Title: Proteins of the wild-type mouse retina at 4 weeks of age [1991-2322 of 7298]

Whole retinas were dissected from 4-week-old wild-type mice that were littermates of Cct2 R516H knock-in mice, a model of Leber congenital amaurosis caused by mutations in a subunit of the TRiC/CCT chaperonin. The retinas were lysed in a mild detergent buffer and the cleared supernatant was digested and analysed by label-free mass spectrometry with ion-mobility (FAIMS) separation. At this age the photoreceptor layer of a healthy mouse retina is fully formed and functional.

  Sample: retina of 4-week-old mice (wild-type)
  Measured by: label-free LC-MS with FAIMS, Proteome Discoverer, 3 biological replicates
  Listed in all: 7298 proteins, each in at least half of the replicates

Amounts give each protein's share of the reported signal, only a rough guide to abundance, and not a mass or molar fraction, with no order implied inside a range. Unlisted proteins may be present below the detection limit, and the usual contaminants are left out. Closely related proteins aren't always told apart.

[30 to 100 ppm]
Gene name,Protein name
Abcf3,ATP-binding cassette sub-family F member 3
Abhd10,"Palmitoyl-protein thioesterase ABHD10, mitochondrial"
Ache,Acetylcholinesterase
Acot2,"Acyl-coenzyme A thioesterase 2, mitochondrial"
Acot9,"Acyl-coenzyme A thioesterase 9, mitochondrial"
Acsf3,"Malonate--CoA ligase ACSF3, mitochondrial"
Acy1,Aminoacylase-1
Adprs,ADP-ribosylhydrolase ARH3
Agfg1,Arf-GAP domain and FG repeat-containing protein 1
Aimp1,Aminoacyl tRNA synthase complex-interacting multifunctional protein 1
Aimp2,Aminoacyl tRNA synthase complex-interacting multifunctional protein 2
Akap10,"A-kinase anchor protein 10, mitochondrial"
Anapc1,Anaphase-promoting complex subunit 1
Ankrd13a,Ankyrin repeat domain-containing protein 13A
Ankrd17,Ankyrin repeat domain-containing protein 17
Anks1a,Ankyrin repeat and SAM domain-containing protein 1A
Aplp2,Amyloid beta precursor like protein 2
Apoo,MICOS complex subunit Mic26
Aqr,RNA helicase aquarius
Araf,Serine/threonine-protein kinase A-Raf
Arhgap32,Rho GTPase-activating protein 32
Arhgap5,Rho GTPase-activating protein 5
Arhgef9,Rho guanine nucleotide exchange factor 9
Arl6ip1,ADP-ribosylation factor-like protein 6-interacting protein 1
Asns,Asparagine synthetase [glutamine-hydrolyzing]
Atcay,Caytaxin
Atg13,Autophagy-related protein 13
Atl1,Atlastin-1
Atp13a1,Endoplasmic reticulum transmembrane helix translocase
Atp5mg,"ATP synthase F(0) complex subunit g, mitochondrial"
Atp5pd,"ATP synthase peripheral stalk subunit d, mitochondrial"
Atp6v1g2,V-type proton ATPase subunit G 2
Atp9a,Probable phospholipid-transporting ATPase IIA
Bcl2l13,Bcl-2-like protein 13
Bltp2,Bridge-like lipid transfer protein family member 2
Bphl,Serine hydrolase BPHL
Bzw1,eIF5-mimic protein 2
C2cd5,C2 domain-containing protein 5
Cacna2d1,Voltage-dependent calcium channel subunit alpha-2/delta-1
Casd1,N-acetylneuraminate (7)9-O-acetyltransferase
Cat,Catalase
Cc2d2a,Coiled-coil and C2 domain-containing protein 2A
Ccdc93,Coiled-coil domain-containing protein 93
Cd44,CD44 antigen
Cdc42bpa,Serine/threonine-protein kinase MRCK alpha
Cdhr1,Cadherin-related family member 1
Cend1,Cell cycle exit and neuronal differentiation protein 1
Clcn4,H(+)/Cl(-) exchange transporter 4
Cnot10,CCR4-NOT transcription complex subunit 10
Cog2,Conserved oligomeric Golgi complex subunit 2
Cog7,Conserved oligomeric Golgi complex subunit 7
Colgalt1,Procollagen galactosyltransferase 1
Comt,Catechol O-methyltransferase
Cox7b,"Cytochrome c oxidase subunit 7B, mitochondrial"
Cpox,"Oxygen-dependent coproporphyrinogen-III oxidase, mitochondrial"
Cpsf3,Cleavage and polyadenylation specificity factor subunit 3
Crabp1,Cellular retinoic acid-binding protein 1
Crx,Cone-rod homeobox protein
Cstb,Cystatin-B
Cttnbp2,Cortactin-binding protein 2
Cux1,Homeobox protein cut-like 1
Cygb,Cytoglobin
Daam1,Disheveled-associated activator of morphogenesis 1
Ddhd1,Phospholipase DDHD1
Ddt,D-dopachrome decarboxylase
Diras1,GTP-binding protein Di-Ras1
Dis3l2,DIS3-like exonuclease 2
Dlg3,Disks large homolog 3
Dmxl1,DmX-like protein 1
Dnajc10,DnaJ homolog subfamily C member 10
Dnajc3,DnaJ homolog subfamily C member 3
Dnajc8,DnaJ homolog subfamily C member 8
Dock1,Dedicator of cytokinesis protein 1
Dock3,Dedicator of cytokinesis protein 3
Dync1i1,Cytoplasmic dynein 1 intermediate chain 1
Efr3b,Protein EFR3 homolog B
Egflam,Pikachurin
Eif5a,Eukaryotic translation initiation factor 5A-1
Elavl3,ELAV-like protein 3
Elob,Elongin-B
Epb41l5,Band 4.1-like protein 5
Exoc1,Exocyst complex component 1
Exoc5,Exocyst complex component 5
Exoc7,Exocyst complex component 7
Fbxo2,F-box only protein 2
Fhip2a,FHF complex subunit HOOK interacting protein 2A
Fmr1,Fragile X messenger ribonucleoprotein 1
Frg1,Protein FRG1
Gale,UDP-glucose 4-epimerase
Galnt7,N-acetylgalactosaminyltransferase 7
Gatad2a,Transcriptional repressor p66 alpha
Gdpd1,Lysophospholipase D GDPD1
Gfus,GDP-L-fucose synthase
Ggps1,Geranylgeranyl pyrophosphate synthase
Gk,Glycerol kinase
Gne,Bifunctional UDP-N-acetylglucosamine 2-epimerase/N-acetylmannosamine kinase
Gorasp2,Golgi reassembly-stacking protein 2
Gpkow,G-patch domain and KOW motifs-containing protein
Gpsm2,G-protein-signaling modulator 2
Grifin,Grifin
Grm2,Metabotropic glutamate receptor 2
Gsk3a,Glycogen synthase kinase-3 alpha
Gss,Glutathione synthetase
Gsto1,Glutathione S-transferase omega-1
Gtpbp4,GTP-binding protein 4
Hars2,"Histidine--tRNA ligase, mitochondrial"
Hecw1,E3 ubiquitin-protein ligase HECW1
Hint1,Adenosine 5'-monophosphoramidase HINT1
Hm13,Signal peptide peptidase
Hnrnpab,Heterogeneous nuclear ribonucleoprotein A/B
Hook3,Protein Hook homolog 3
Igf1r,Insulin-like growth factor 1 receptor
Ilvbl,2-hydroxyacyl-CoA lyase 2
Itpa,Inosine triphosphate pyrophosphatase
Itsn2,Intersectin-2
Kcnj14,ATP-sensitive inward rectifier potassium channel 14
Larp1,La-related protein 1
Lig3,DNA ligase 3
Lrrc40,Leucine-rich repeat-containing protein 40
Lrsam1,E3 ubiquitin-protein ligase LRSAM1
Lyst,Lysosomal-trafficking regulator
Magohb,Protein mago nashi homolog 2
Map2k2,Dual specificity mitogen-activated protein kinase kinase 2
Map2k4,Dual specificity mitogen-activated protein kinase kinase 4
Marcks,Myristoylated alanine-rich C-kinase substrate
Mark2,Serine/threonine-protein kinase MARK2
Mat2b,Methionine adenosyltransferase 2 subunit beta
Mccc2,"Methylcrotonoyl-CoA carboxylase beta chain, mitochondrial"
Mdga2,MAM domain-containing glycosylphosphatidylinositol anchor protein 2
Mepce,7SK snRNA methylphosphate capping enzyme
Micu1,"Calcium uptake protein 1, mitochondrial"
Mif,Macrophage migration inhibitory factor
Mindy2,Ubiquitin carboxyl-terminal hydrolase MINDY-2
Mpp1,55 kDa erythrocyte membrane protein
Mrps30,Large ribosomal subunit protein mL65
Mtnd4,NADH-ubiquinone oxidoreductase chain 4
Mtx2,Metaxin-2
Mydgf,Myeloid-derived growth factor
Myo1b,Unconventional myosin-Ib
Naca,"Nascent polypeptide-associated complex subunit alpha, muscle-specific form"
Naxd,ATP-dependent (S)-NAD(P)H-hydrate dehydratase
Naxe,NAD(P)H-hydrate epimerase
Ncoa1,Nuclear receptor coactivator 1
Ncoa2,Nuclear receptor coactivator 2
Ncor1,Nuclear receptor corepressor 1
Ndufb6,NADH dehydrogenase [ubiquinone] 1 beta subcomplex subunit 6
Nedd4l,E3 ubiquitin-protein ligase NEDD4-like
Ngly1,Peptide-N(4)-(N-acetyl-beta-glucosaminyl)asparagine amidase
Nlgn3,Neuroligin-3
Nt5c2,Cytosolic purine 5'-nucleotidase
Nt5dc3,5'-nucleotidase domain-containing protein 3
Nudt12,NAD-capped RNA hydrolase NUDT12
Nup93,Nuclear pore complex protein Nup93
Oard1,ADP-ribose glycohydrolase OARD1
Osbpl2,Oxysterol-binding protein-related protein 2
Osbpl6,Oxysterol-binding protein-related protein 6
Osgep,tRNA N6-adenosine threonylcarbamoyltransferase
Pafah1b2,Platelet-activating factor acetylhydrolase IB subunit alpha2
Pelp1,"Proline-, glutamic acid- and leucine-rich protein 1"
Phf24,PHD finger protein 24
Phpt1,14 kDa phosphohistidine phosphatase
Pik3c3,Phosphatidylinositol 3-kinase catalytic subunit type 3
Plcl2,Inactive phospholipase C-like protein 2
Ppp6c,Serine/threonine-protein phosphatase 6 catalytic subunit
Psma5,Proteasome subunit alpha type-5
Psmd14,26S proteasome non-ATPase regulatory subunit 14
Ptdss2,Phosphatidylserine synthase 2
Ptges2,Prostaglandin E synthase 2
Ptgr2,Prostaglandin reductase 2
Ptpra,Receptor-type tyrosine-protein phosphatase alpha
Pzp,Pregnancy zone protein
Rab6b,Ras-related protein Rab-6B
Rad23b,UV excision repair protein RAD23 homolog B
Rad54l2,Helicase ARIP4
Rapgef2,Rap guanine nucleotide exchange factor 2
Raver1,Ribonucleoprotein PTB-binding 1
Recql5,ATP-dependent DNA helicase Q5
Rgs7,Regulator of G-protein signaling 7
Rgs9bp,Regulator of G-protein signaling 9-binding protein
Ric8a,Chaperone Ric-8A
Ripor1,Rho family-interacting cell polarization regulator 1
Rnf14,E3 ubiquitin-protein ligase RNF14
Rogdi,Protein rogdi homolog
Rorb,Nuclear receptor ROR-beta
Rpap3,RNA polymerase II-associated protein 3
Rpl22,Large ribosomal subunit protein eL22
Rpl23,Large ribosomal subunit protein uL14
Rpl23a,Large ribosomal subunit protein uL23
Rpl29,Large ribosomal subunit protein eL29
Rpl36,Large ribosomal subunit protein eL36
Rps26,Small ribosomal subunit protein eS26
Rraga,Ras-related GTP-binding protein A
Rtf1,RNA polymerase-associated protein RTF1 homolog
Scai,Protein SCAI
Scrib,Protein scribble homolog
Scyl1,N-terminal kinase-like protein
Sec14l1,SEC14-like protein 1
Sec63,Translocation protein SEC63 homolog
Shprh,E3 ubiquitin-protein ligase SHPRH
Slc12a2,Solute carrier family 12 member 2
Slc25a20,Mitochondrial carnitine/acylcarnitine carrier protein
Slc25a35,Solute carrier family 25 member 35
Slc6a17,Sodium-dependent neutral amino acid transporter SLC6A17
Slc7a5,Large neutral amino acids transporter small subunit 1
Smarcb1,SWI/SNF-related matrix-associated actin-dependent regulator of chromatin subfamily B member 1
Snrpa,U1 small nuclear ribonucleoprotein A
Snw1,SNW domain-containing protein 1
Snx12,Sorting nexin-12
Snx32,Sorting nexin-32
Snx6,Sorting nexin-6
Srpra,Signal recognition particle receptor subunit alpha
Srsf1,Serine/arginine-rich splicing factor 1
Srsf4,Serine/arginine-rich splicing factor 4
Steep1,STING ER exit protein
Stxbp6,Syntaxin-binding protein 6
Sub1,Activated RNA polymerase II transcriptional coactivator p15
Synrg,Synergin gamma
Tab1,TGF-beta-activated kinase 1 and MAP3K7-binding protein 1
Tapt1,Transmembrane anterior posterior transformation protein 1
Tbcc,Tubulin-specific chaperone C
Tdrkh,Tudor and KH domain-containing protein
Thap11,THAP domain-containing protein 11
Thoc5,THO complex subunit 5 homolog
Timm50,Mitochondrial import inner membrane translocase subunit TIM50
Tkfc,Triokinase/FMN cyclase
Tmcc2,Transmembrane and coiled-coil domains protein 2
Tmem35a,Novel acetylcholine receptor chaperone
Tmem63b,Mechanosensitive cation channel TMEM63B
Tmem65,Transmembrane protein 65
Tom1l2,TOM1-like protein 2
Top2b,DNA topoisomerase 2-beta
Trafd1,TRAF-type zinc finger domain-containing protein 1
Trappc10,Trafficking protein particle complex subunit 10
Trim25,E3 ubiquitin/ISG15 ligase TRIM25
Trmt5,tRNA (guanine(37)-N(1))-methyltransferase
Uap1,UDP-N-acetylhexosamine pyrophosphorylase
Uba5,Ubiquitin-like modifier-activating enzyme 5
Ube2i,SUMO-conjugating enzyme UBC9
Ube3b,Ubiquitin-protein ligase E3B
Ubxn4,UBX domain-containing protein 4
Uqcr10,Cytochrome b-c1 complex subunit 9
Vps33a,Vacuolar protein sorting-associated protein 33A
Vta1,Vacuolar protein sorting-associated protein VTA1 homolog
Washc5,WASH complex subunit 5
Wdr6,tRNA (34-2'-O)-methyltransferase regulator WDR6
Wdr70,WD repeat-containing protein 70
Wipi1,WD repeat domain phosphoinositide-interacting protein 1
Xpr1,Solute carrier family 53 member 1
Yif1b,Protein YIF1B
Ykt6,Synaptobrevin homolog YKT6
Ythdf3,YTH domain-containing family protein 3
Zc3h15,Zinc finger CCCH domain-containing protein 15
Zmpste24,CAAX prenyl protease 1 homolog
Zmym2,Zinc finger MYM-type protein 2
Znf629,Zinc finger protein 629
Znf787,Zinc finger protein 787
Zswim8,Zinc finger SWIM domain-containing protein 8

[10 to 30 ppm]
Symbol,Protein
Aars2,"Alanine--tRNA ligase, mitochondrial"
Abhd14b,Putative protein-lysine deacylase ABHD14B
Acsf2,"Medium-chain acyl-CoA ligase ACSF2, mitochondrial"
Alkbh5,RNA demethylase ALKBH5
Apool,MICOS complex subunit Mic27
Armc8,Armadillo repeat-containing protein 8
Armh3,Armadillo-like helical domain-containing protein 3
Atp2c1,Calcium-transporting ATPase type 2C member 1
Cdc42ep4,Cdc42 effector protein 4
Cdk19,Cyclin-dependent kinase 19
Clic1,Chloride intracellular channel protein 1
Csnk1g1,Casein kinase I isoform gamma-1
Cyb5r1,NADH-cytochrome b5 reductase 1
Cyrib,CYFIP-related Rac1 interactor B
Dbt,"Lipoamide acyltransferase component of branched-chain alpha-keto acid dehydrogenase complex, mitochondrial"
Dpp9,Dipeptidyl peptidase 9
Dynll2,"Dynein light chain 2, cytoplasmic"
Ecsit,"Evolutionarily conserved signaling intermediate in Toll pathway, mitochondrial"
Elavl1,ELAV-like protein 1
Ercc4,DNA repair endonuclease XPF
Fabp3,"Fatty acid-binding protein, heart"
Fam91a1,Protein FAM91A1
Frmd4a,FERM domain-containing protein 4A
Galk1,Galactokinase
Gnl2,Nucleolar GTP-binding protein 2
H4c1,Histone H4
Hip1,Huntingtin-interacting protein 1
Iba57,"Iron-sulfur cluster assembly factor IBA57, mitochondrial"
Inf2,Inverted formin-2
Kcnj10,ATP-sensitive inward rectifier potassium channel 10
Kpna3,Importin subunit alpha-4
Lrrc8a,Volume-regulated anion channel subunit LRRC8A
M6pr,Cation-dependent mannose-6-phosphate receptor
Mecp2,Methyl-CpG-binding protein 2
Mlec,Malectin
Msra,Mitochondrial peptide methionine sulfoxide reductase
Nelfa,Negative elongation factor A
Nme3,Nucleoside diphosphate kinase 3
Ntm,Neurotrimin
Nudt2,Bis(5'-nucleosyl)-tetraphosphatase [asymmetrical]
Papola,Poly(A) polymerase alpha
Pik3ca,"Phosphatidylinositol 4,5-bisphosphate 3-kinase catalytic subunit alpha isoform"
Pitpnm2,Membrane-associated phosphatidylinositol transfer protein 2
Plch1,"1-phosphatidylinositol 4,5-bisphosphate phosphodiesterase eta-1"
Prpf4,U4/U6 small nuclear ribonucleoprotein Prp4
Prrc2a,Protein PRRC2A
Ptk2,Focal adhesion kinase 1
Rab24,Ras-related protein Rab-24
Rb1cc1,RB1-inducible coiled-coil protein 1
Rbm27,RNA-binding protein 27
Rhpn2,Rhophilin-2
Rnf123,E3 ubiquitin-protein ligase RNF123
Rock1,Rho-associated protein kinase 1
Rpl35a,Large ribosomal subunit protein eL33
Rps15,Small ribosomal subunit protein uS19
Rragc,Ras-related GTP-binding protein C
Ryr2,Ryanodine receptor 2
Sephs1,"Selenide, water dikinase 1"
Serpinb6,Serpin B6
Sez6l2,Seizure 6-like protein 2
Smu1,WD40 repeat-containing protein SMU1
Sorbs2,Sorbin and SH3 domain-containing protein 2
Srm,Spermidine synthase
Srsf2,Serine/arginine-rich splicing factor 2
Supt16h,FACT complex subunit SPT16
Syt2,Synaptotagmin-2
Tbrg4,FAST kinase domain-containing protein 4
Tnrc6b,Trinucleotide repeat-containing gene 6B protein
Ttc39c,Tetratricopeptide repeat protein 39C
Tubgcp2,Gamma-tubulin complex component 2
Txndc5,Thioredoxin domain-containing protein 5
Uchl3,Ubiquitin carboxyl-terminal hydrolase isozyme L3
Washc4,WASH complex subunit 4
Wdfy3,WD repeat and FYVE domain-containing protein 3
Xrn1,5'-3' exoribonuclease 1